# ZNF622, Uncharacterized protein in Cavia porcellus

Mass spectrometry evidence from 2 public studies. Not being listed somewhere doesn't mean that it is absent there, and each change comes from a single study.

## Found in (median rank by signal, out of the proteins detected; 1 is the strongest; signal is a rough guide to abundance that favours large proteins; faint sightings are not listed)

  sclera [#3300 of 6100 (1 study)]
  choroid [#4000 of 6700 (1 study)]

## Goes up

  left ventricle free wall of guinea pig hearts; aortic constriction plus isoproterenol heart failure vs sham control: 1.3× (n=4)